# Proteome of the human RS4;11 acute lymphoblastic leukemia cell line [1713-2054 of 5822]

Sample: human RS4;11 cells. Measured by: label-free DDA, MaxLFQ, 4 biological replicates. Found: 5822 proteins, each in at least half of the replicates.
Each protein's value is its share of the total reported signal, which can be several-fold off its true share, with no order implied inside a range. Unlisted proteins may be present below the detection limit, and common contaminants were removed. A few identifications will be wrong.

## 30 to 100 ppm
• AAAS (Aladin)
• ACAA1 (3-ketoacyl-CoA thiolase, peroxisomal)
• ACSL3 (Fatty acid CoA ligase Acsl3)
• ACTR1A (Alpha-centractin)
• AFDN (Afadin)
• AGO2 (Protein argonaute-2)
• AHCYL1 (S-adenosylhomocysteine hydrolase-like protein 1)
• AKAP1 (A-kinase anchor protein 1, mitochondrial)
• AKAP9 (A-kinase anchor protein 9)
• ALDH1B1 (Aldehyde dehydrogenase X, mitochondrial)
• ANKHD1 (Ankyrin repeat and KH domain-containing protein 1)
• AQR (RNA helicase aquarius)
• ARHGAP25 (Rho GTPase-activating protein 25)
• ARHGEF18 (Rho guanine nucleotide exchange factor 18)
• ARHGEF7 (Rho guanine nucleotide exchange factor 7)
• ARMC6 (Armadillo repeat-containing protein 6)
• ASAH1 (Acid ceramidase)
• ASCC3 (Activating signal cointegrator 1 complex subunit 3)
• ASF1B (Histone chaperone ASF1B)
• ASH2L (Set1/Ash2 histone methyltransferase complex subunit ASH2)
• ATG3 (Ubiquitin-like-conjugating enzyme ATG3)
• ATP2B4 (Plasma membrane calcium-transporting ATPase 4)
• ATP5ME (ATP synthase F(0) complex subunit e, mitochondrial)
• ATP5MK (ATP synthase F(0) complex subunit k, mitochondrial)
• BCR (Breakpoint cluster region protein)
• BIRC6 (Dual E2 ubiquitin-conjugating enzyme/E3 ubiquitin-protein ligase BIRC6)
• BMS1 (Ribosome biogenesis protein BMS1 homolog)
• BPTF (Nucleosome-remodeling factor subunit BPTF)
• BUD31 (Protein BUD31 homolog)
• C8orf82 (UPF0598 protein C8orf82)
• CBR1 (Carbonyl reductase [NADPH] 1)
• CCDC47 (PAT complex subunit CCDC47)
• CD2AP (CD2-associated protein)
• CD38 (ADP-ribosyl cyclase/cyclic ADP-ribose hydrolase 1)
• CD81 (CD81 antigen)
• CDC40 (Pre-mRNA-processing factor 17)
• CDK2 (Cyclin-dependent kinase 2)
• CDKN2AIP (CDKN2A-interacting protein)
• CDKN2C (Cyclin-dependent kinase 4 inhibitor C)
• CGGBP1 (CGG triplet repeat-binding protein 1)
• CHD1 (Chromodomain-helicase-DNA-binding protein 1)
• CHD1L (Chromodomain-helicase-DNA-binding protein 1-like)
• CHD2 (Chromodomain-helicase-DNA-binding protein 2)
• CHD7 (Chromodomain-helicase-DNA-binding protein 7)
• CHTOP (Chromatin target of PRMT1 protein)
• CIAO1 (Probable cytosolic iron-sulfur protein assembly protein CIAO1)
• CISD1 (CDGSH iron-sulfur domain-containing protein 1)
• CISD2 (CDGSH iron-sulfur domain-containing protein 2)
• CLEC11A (C-type lectin domain family 11 member A)
• CLNS1A (Methylosome subunit pICln)
• CLPB (Mitochondrial disaggregase)
• CLTB (Clathrin light chain B)
• COASY (Bifunctional coenzyme A synthase)
• COPS3 (COP9 signalosome complex subunit 3)
• CPSF3 (Cleavage and polyadenylation specificity factor subunit 3)
• CSK (Tyrosine-protein kinase CSK)
• CTR9 (RNA polymerase-associated protein CTR9 homolog)
• CUL2 (Cullin-2)
• CUX1 (Homeobox protein cut-like 1)
• CYCS (Cytochrome c)
• DAP (Death-associated protein 1)
• DAP3 (Small ribosomal subunit protein mS29)
• DCAF13 (DDB1- and CUL4-associated factor 13)
• DCAF7 (DDB1- and CUL4-associated factor 7)
• DDI2 (Protein DDI1 homolog 2)
• DDX20 (Probable ATP-dependent RNA helicase DDX20)
• DDX39A (ATP-dependent RNA helicase DDX39A)
• DDX56 (Probable ATP-dependent RNA helicase DDX56)
• DERA (Deoxyribose-phosphate aldolase)
• DHFR (Dihydrofolate reductase)
• DHX36 (ATP-dependent DNA/RNA helicase DHX36)
• DIDO1 (Death-inducer obliterator 1)
• DIMT1 (Dimethyladenosine transferase)
• DNAJA3 (DnaJ homolog subfamily A member 3, mitochondrial)
• DNAJB11 (DnaJ homolog subfamily B member 11)
• DNAJC11 (DnaJ homolog subfamily C member 11)
• DNTTIP2 (Deoxynucleotidyltransferase terminal-interacting protein 2)
• DR1 (Protein Dr1)
• DYNLRB1 (Dynein light chain roadblock-type 1)
• E9PSI1 (Transmembrane 9 superfamily member)
• EBP (3-beta-hydroxysteroid-Delta(8),Delta(7)-isomerase)
• ECHDC1 (Ethylmalonyl-CoA decarboxylase)
• EIF2B3 (Translation initiation factor eIF2B subunit gamma)
• ERLIN2 (Erlin-2)
• ESF1 (ESF1 homolog)
• EXOC5 (Exocyst complex component 5)
• FAF1 (FAS-associated factor 1)
• FAIM (Fas apoptotic inhibitory molecule 1)
• FAM114A2 (Protein FAM114A2)
• FIP1L1 (Pre-mRNA 3'-end-processing factor FIP1)
• FKBP8 (Peptidyl-prolyl cis-trans isomerase FKBP8)
• FNTA (Protein farnesyltransferase/geranylgeranyltransferase type-1 subunit alpha)
• FRG1 (Protein FRG1)
• GEMIN4 (Gem-associated protein 4)
• GET3 (ATPase GET3)
• GIT2 (ARF GTPase-activating protein GIT2)
• GLUL (Glutamine synthetase)
• GMPR2 (GMP reductase 2)
• GNL1 (Guanine nucleotide-binding protein-like 1)
• GPS1 (COP9 signalosome complex subunit 1)
• GPX1 (Glutathione peroxidase 1)
• GPX7 (Glutathione peroxidase 7)
• GRPEL1 (GrpE protein homolog 1, mitochondrial)
• GTF3C1 (General transcription factor 3C polypeptide 1)
• GTF3C5 (General transcription factor 3C polypeptide 5)
• HAT1 (Histone acetyltransferase type B catalytic subunit)
• HDAC2 (Histone deacetylase 2)
• HDDC2 (5'-deoxynucleotidase HDDC2)
• HGS (Hepatocyte growth factor-regulated tyrosine kinase substrate)
• HIBCH (3-hydroxyisobutyryl-CoA hydrolase, mitochondrial)
• HLA-DRA (HLA class II histocompatibility antigen, DR alpha chain)
• HLTF (Helicase-like transcription factor)
• HMGN5 (High mobility group nucleosome-binding domain-containing protein 5)
• HMMR (Hyaluronan mediated motility receptor)
• HOOK3 (Protein Hook homolog 3)
• IGLL1 (Immunoglobulin lambda-like polypeptide 1)
• INTS13 (Integrator complex subunit 13)
• INTS3 (Integrator complex subunit 3)
• IPO11 (Importin-11)
• IRF2BP1 (Interferon regulatory factor 2-binding protein 1)
• ISG20L2 (Interferon-stimulated 20 kDa exonuclease-like 2)
• IVD (Isovaleryl-CoA dehydrogenase, mitochondrial)
• KEAP1 (Kelch-like ECH-associated protein 1)
• KIF15 (Kinesin-like protein KIF15)
• KIF2C (Kinesin-like protein KIF2C)
• KMT2C (Histone-lysine N-methyltransferase 2C)
• KNTC1 (Kinetochore-associated protein 1)
• KRI1 (Protein KRI1 homolog)
• KRR1 (KRR1 small subunit processome component homolog)
• LARP4B (La-related protein 4B)
• LCLAT1 (Lysocardiolipin acyltransferase 1)
• LIMD2 (LIM domain-containing protein 2)
• LPCAT1 (Lysophosphatidylcholine acyltransferase 1)
• LRCH4 (Leucine-rich repeat and calponin homology domain-containing protein 4)
• LSM12 (Protein LSM12)
• LSM6 (U6 snRNA-associated Sm-like protein LSm6)
• LSM8 (U6 snRNA-associated Sm-like protein LSm8)
• LSS (Lanosterol synthase)
• LTN1 (E3 ubiquitin-protein ligase listerin)
• MAP2K1 (Dual specificity mitogen-activated protein kinase kinase 1)
• MAP2K3 (Dual specificity mitogen-activated protein kinase kinase 3)
• MAP4K4 (Mitogen-activated protein kinase kinase kinase kinase 4)
• MAZ (Myc-associated zinc finger protein)
• MBD3 (Methyl-CpG-binding domain protein 3)
• MCCC2 (Methylcrotonoyl-CoA carboxylase beta chain, mitochondrial)
• MEPCE (7SK snRNA methylphosphate capping enzyme)
• MRPS5 (Small ribosomal subunit protein uS5m)
• MRPS9 (Small ribosomal subunit protein uS9m)
• MTOR (Serine/threonine-protein kinase mTOR)
• MTX2 (Metaxin-2)
• MYG1 (MYG1 exonuclease)
• MYH14 (Myosin-14)
• MYO9B (Unconventional myosin-IXb)
• NBEAL2 (Neurobeachin-like protein 2)
• NCOA5 (Nuclear receptor coactivator 5)
• NDUFA10 (NADH dehydrogenase [ubiquinone] 1 alpha subcomplex subunit 10, mitochondrial)
• NDUFA5 (NADH dehydrogenase [ubiquinone] 1 alpha subcomplex subunit 5)
• NDUFB10 (NADH dehydrogenase [ubiquinone] 1 beta subcomplex subunit 10)
• NDUFS7 (NADH dehydrogenase [ubiquinone] iron-sulfur protein 7, mitochondrial)
• NDUFV1 (NADH dehydrogenase [ubiquinone] flavoprotein 1, mitochondrial)
• NELFB (Negative elongation factor B)
• NHP2 (H/ACA ribonucleoprotein complex subunit 2)
• NIPBL (Nipped-B-like protein)
• NMD3 (60S ribosomal export protein NMD3)
• NOB1 (RNA-binding protein NOB1)
• NOL6 (Nucleolar protein 6)
• NOP14 (Nucleolar protein 14)
• NPLOC4 (Nuclear protein localization protein 4 homolog)
• NPM3 (Nucleoplasmin-3)
• NT5DC1 (5'-nucleotidase domain-containing protein 1)
• NTPCR (Cancer-related nucleoside-triphosphatase)
• NUCKS1 (Nuclear ubiquitous casein and cyclin-dependent kinase substrate 1)
• NUFIP2 (FMR1-interacting protein NUFIP2)
• NUP188 (Nucleoporin NUP188)
• NUP35 (Nucleoporin NUP35)
• NUP43 (Nucleoporin Nup43)
• NUP88 (Nuclear pore complex protein Nup88)
• OAS2 (2'-5'-oligoadenylate synthase 2)
• OCIAD1 (OCIA domain-containing protein 1)
• OGA (Protein O-GlcNAcase)
• OGFOD1 (Prolyl 3-hydroxylase OGFOD1)
• OSTF1 (Osteoclast-stimulating factor 1)
• P4HA1 (Prolyl 4-hydroxylase subunit alpha-1)
• PAF1 (RNA polymerase II-associated factor 1 homolog)
• PARN (Poly(A)-specific ribonuclease PARN)
• PAX5 (Paired box protein Pax-5)
• PDCD10 (Programmed cell death protein 10)
• PDCD6 (Programmed cell death protein 6)
• PDHX (Pyruvate dehydrogenase protein X component, mitochondrial)
• PDXDC1 (Pyridoxal-dependent decarboxylase domain-containing protein 1)
• PHF3 (PHD finger protein 3)
• PHF6 (PHD finger protein 6)
• PHRF1 (PHD and RING finger domain-containing protein 1)
• PIR (Pirin)
• PKN1 (Serine/threonine-protein kinase N1)
• PLA2G4A (Cytosolic phospholipase A2)
• PLCB1 (1-phosphatidylinositol 4,5-bisphosphate phosphodiesterase beta-1)
• PLOD1 (Procollagen-lysine,2-oxoglutarate 5-dioxygenase 1)
• PMVK (Phosphomevalonate kinase)
• PNPO (Pyridoxine-5'-phosphate oxidase)
• POLA1 (DNA polymerase alpha catalytic subunit)
• POLDIP2 (Polymerase delta-interacting protein 2)
• POLR1A (DNA-directed RNA polymerase I subunit RPA1)
• POLR1C (DNA-directed RNA polymerases I and III subunit RPAC1)
• POLR2C (DNA-directed RNA polymerase II subunit RPB3)
• POLR2E (DNA-directed RNA polymerases I, II, and III subunit RPABC1)
• PPIG (Peptidyl-prolyl cis-trans isomerase G)
• PPIH (Peptidyl-prolyl cis-trans isomerase H)
• PPIL3 (Peptidyl-prolyl cis-trans isomerase-like 3)
• PPIL4 (Peptidyl-prolyl cis-trans isomerase-like 4)
• PPM1A (Protein phosphatase 1A)
• PPP1CB (Serine/threonine-protein phosphatase PP1-beta catalytic subunit)
• PPP1R10 (Serine/threonine-protein phosphatase 1 regulatory subunit 10)
• PPP1R7 (Protein phosphatase 1 regulatory subunit 7)
• PPP1R8 (Nuclear inhibitor of protein phosphatase 1)
• PPT1 (Palmitoyl-protein thioesterase 1)
• PRKAA1 (5'-AMP-activated protein kinase catalytic subunit alpha-1)
• PRKACB (cAMP-dependent protein kinase catalytic subunit beta)
• PRPS2 (Ribose-phosphate pyrophosphokinase 2)
• PSMB4 (Proteasome subunit beta type-4)
• PSMB5 (Proteasome subunit beta type-5)
• PSME4 (Proteasome activator complex subunit 4)
• PSMG1 (Proteasome assembly chaperone 1)
• PTER (N-acetyltaurine hydrolase)
• PTPA (Serine/threonine-protein phosphatase 2A activator)
• PUM1 (Pumilio homolog 1)
• PXK (PX domain-containing protein kinase-like protein)
• PYCR1 (Pyrroline-5-carboxylate reductase 1, mitochondrial)
• PYCR2 (Pyrroline-5-carboxylate reductase 2)
• QKI (KH domain-containing RNA-binding protein QKI)
• RAB1B (Ras-related protein Rab-1B)
• RAB21 (Ras-related protein Rab-21)
• RAB35 (Ras-related protein Rab-35)
• RAC1 (Ras-related C3 botulinum toxin substrate 1)
• RANBP9 (Ran-binding protein 9)
• RBBP6 (E3 ubiquitin-protein ligase RBBP6)
• RBM22 (Pre-mRNA-splicing factor RBM22)
• RBM27 (RNA-binding protein 27)
• RBM6 (RNA-binding protein 6)
• RCN2 (Reticulocalbin-2)
• RELA (RELA protein)
• RFC1 (Replication factor C subunit 1)
• RHEB (GTP-binding protein Rheb)
• RNPS1 (RNA-binding protein with serine-rich domain 1)
• RPF2 (Ribosome production factor 2 homolog)
• RPL37A (Ribosomal protein L37a)
• RPL7L1 (Ribosomal protein uL30-like)
• RPP30 (Ribonuclease P protein subunit p30)
• RPRD1B (Regulation of nuclear pre-mRNA domain-containing protein 1B)
• SACM1L (Phosphatidylinositol-3-phosphatase SAC1)
• SATB1 (DNA-binding protein SATB1)
• SCAF11 (Protein SCAF11)
• SCARB1 (Scavenger receptor class B member 1)
• SCFD1 (Sec1 family domain-containing protein 1)
• SCRIB (Protein scribble homolog)
• SDF2L1 (Stromal cell-derived factor 2-like protein 1)
• SEPHS1 (Selenide, water dikinase 1)
• SKIC8 (Superkiller complex protein 8)
• SLC25A1 (Tricarboxylate transport protein, mitochondrial)
• SLC44A2 (Choline transporter-like protein 2)
• SLC7A5 (Large neutral amino acids transporter small subunit 1)
• SMARCB1 (SWI/SNF-related matrix-associated actin-dependent regulator of chromatin subfamily B member 1)
• SMC5 (Structural maintenance of chromosomes protein 5)
• SNAP23 (Synaptosomal-associated protein 23)
• SPART (Spartin)
• SPATS2L (SPATS2-like protein)
• SPEN (Msx2-interacting protein)
• SSR1 (Translocon-associated protein subunit alpha)
• STAM (Signal transducing adapter molecule 1)
• STAU2 (Double-stranded RNA-binding protein Staufen homolog 2)
• STIM1 (Stromal interaction molecule 1)
• STK4 (Serine/threonine-protein kinase 4)
• STRN (Striatin)
• STXBP2 (Syntaxin-binding protein 2)
• SUMO3 (Small ubiquitin-related modifier 3)
• SUZ12 (Polycomb protein SUZ12)
• SYPL1 (Synaptophysin-like protein 1)
• TARS2 (Threonine--tRNA ligase, mitochondrial)
• TASOR (Protein TASOR)
• TBCD (Tubulin-specific chaperone D)
• TBL2 (Transducin beta-like protein 2)
• TCF3 (Transcription factor E2-alpha)
• THOC1 (THO complex subunit 1)
• THOC5 (THO complex subunit 5)
• THUMPD1 (THUMP domain-containing protein 1)
• THYN1 (Thymocyte nuclear protein 1)
• TIMM13 (Mitochondrial import inner membrane translocase subunit Tim13)
• TIMM50 (Mitochondrial import inner membrane translocase subunit TIM50)
• TIMM9 (Mitochondrial import inner membrane translocase subunit Tim9)
• TM9SF2 (Transmembrane 9 superfamily member 2)
• TMA16 (Translation machinery-associated protein 16)
• TMA7 (Translation machinery-associated protein 7)
• TMED2 (Transmembrane emp24 domain-containing protein 2)
• TMSB15A/TMSB15B (Thymosin beta-15A)
• TMX3 (Protein disulfide-isomerase TMX3)
• TONSL (Tonsoku-like protein)
• TP53BP1 (TP53-binding protein 1)
• TPP1 (Tripeptidyl-peptidase 1)
• TRIM33 (E3 ubiquitin-protein ligase TRIM33)
• TRIP12 (E3 ubiquitin-protein ligase TRIP12)
• TRIR (Telomerase RNA component interacting RNase)
• TRMT6 (tRNA (adenine(58)-N(1))-methyltransferase non-catalytic subunit TRM6)
• TRNT1 (CCA tRNA nucleotidyltransferase 1, mitochondrial)
• TSC22D4 (TSC22 domain family protein 4)
• TSFM (Elongation factor Ts, mitochondrial)
• TUBA8 (Tubulin alpha-8 chain)
• TUBGCP2 (Gamma-tubulin complex component 2)
• TUBGCP3 (Gamma-tubulin complex component 3)
• TXLNG (Gamma-taxilin)
• UBA5 (Ubiquitin-like modifier-activating enzyme 5)
• UBA7 (Ubiquitin-like modifier-activating enzyme 7)
• UBE2L6 (Ubiquitin/ISG15-conjugating enzyme E2 L6)
• UBL5 (Ubiquitin-like protein 5)
• UPF2 (Regulator of nonsense transcripts 2)
• UROD (Uroporphyrinogen decarboxylase)
• USP15 (Ubiquitin carboxyl-terminal hydrolase 15)
• UTP14A (U3 small nucleolar RNA-associated protein 14 homolog A)
• UTP15 (U3 small nucleolar RNA-associated protein 15 homolog)
• UTP4 (U3 small nucleolar RNA-associated protein 4 homolog)
• VASP (Vasodilator-stimulated phosphoprotein)
• VAV1 (Proto-oncogene vav)
• VCPIP1 (Deubiquitinating protein VCPIP1)
• VPS25 (Vacuolar protein-sorting-associated protein 25)
• VTA1 (Vacuolar protein sorting-associated protein VTA1 homolog)
• WASHC2A (WASH complex subunit 2A)
• WASHC5 (WASH complex subunit 5)
• WDR3 (WD repeat-containing protein 3)
• WIPF1 (WAS/WASL-interacting protein family member 1)
• WIZ (Protein Wiz)
• WNK1 (Serine/threonine-protein kinase WNK1)
• WRN (Bifunctional 3'-5' exonuclease/ATP-dependent helicase WRN)
• XAB2 (Pre-mRNA-splicing factor SYF1)
• XPO4 (Exportin-4)
• XRCC1 (DNA repair protein XRCC1)
• YBX3 (Y-box-binding protein 3)
• ZC3H18 (Zinc finger CCCH domain-containing protein 18)
• ZC3H4 (Zinc finger CCCH domain-containing protein 4)
• ZC3HAV1L (Zinc finger CCCH-type antiviral protein 1-like)
• ZEB2 (Zinc finger E-box-binding homeobox 2)
• ZMYND8 (MYND-type zinc finger-containing chromatin reader ZMYND8)
• ZPR1 (Zinc finger protein ZPR1)
• ZW10 (Centromere/kinetochore protein zw10 homolog)